## Clostridioides difficile CD630_35250 (ABC-type transport system, iron-family extracellular solute-binding protein) [Q181C3]

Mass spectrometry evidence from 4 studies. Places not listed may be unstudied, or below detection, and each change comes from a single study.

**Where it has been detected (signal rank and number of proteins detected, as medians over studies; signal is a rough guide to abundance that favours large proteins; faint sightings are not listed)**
- cultured cells: no. 510 of 1600 (3 studies, 450 to 550)
- cultured cells (Clostridioides difficile with Agathobacter rectalis): no. 790 of 1700 (1 study)

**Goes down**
- co-culture with Agathobacter rectalis vs mono-culture [Clostridioides difficile 630 grown anaerobically in mGAM medium]: 1.8-fold (n=4)
- spores vs vegetative cells [spores of Clostridioides difficile 630 vs vegetative cells of Clostridioides difficile 630 grown in culture]: 4-fold (n=3)